== dADP ==

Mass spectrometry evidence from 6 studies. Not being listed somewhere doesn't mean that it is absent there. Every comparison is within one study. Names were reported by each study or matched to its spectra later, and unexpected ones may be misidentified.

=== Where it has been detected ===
- HOG cells (Homo sapiens) — 1 study
- IMR-90 cells (Homo sapiens) — 1 study
- podocytes (Mus musculus) — 1 study
- spleen (Mus musculus) — 1 study
- thymus (Mus musculus) — 1 study
- cultured cells (Porphyromonas gingivalis) — 1 study
- cultured cells (Trypanosoma brucei brucei) — 1 study

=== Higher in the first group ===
- cultured bloodstream-form Trypanosoma brucei brucei strain 427 cells | MIPS15 (1 µM, 5 h) vs DMSO | 2× (n=4)
- human HOG oligodendroglioma cells expressing IDH1 R132H vs human HOG oligodendroglioma cells expressing empty vector | IDH1 R132H vs empty vector, both with DMSO | 2.2× (n=8)
- differentiated mouse podocyte cell line cells | Pgc1-alpha overexpression vs Tug1 knockdown alone | 3.8× (n=3)

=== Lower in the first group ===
- differentiated mouse podocyte cell line cells | Tug1 knockdown vs pLKO control | 2.1× (n=3)